Putative transport protein YdiK (ydiK) in Escherichia coli

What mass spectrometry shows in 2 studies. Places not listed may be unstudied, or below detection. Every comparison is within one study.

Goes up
Escherichia coli ATCC 25922 grown to early stationary phase in Mueller-Hinton broth; nitroxoline-resistant mutant M1 vs wild type: 2-fold (n=4)
Escherichia coli ATCC 25922 grown to early stationary phase in Mueller-Hinton broth; nitroxoline-resistant mutant M7 vs wild type: 1.5-fold (n=4)
Escherichia coli K-12 MG1655 cultures; 5x rnpA49 amplification vs rnpA49 parent, both at 30 C: 1.3-fold (n=2)

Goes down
Escherichia coli K-12 MG1655 cultures; 5x rnpA49 amplification vs rnpA49 parent, both at 40 C: 3.5-fold (n=2)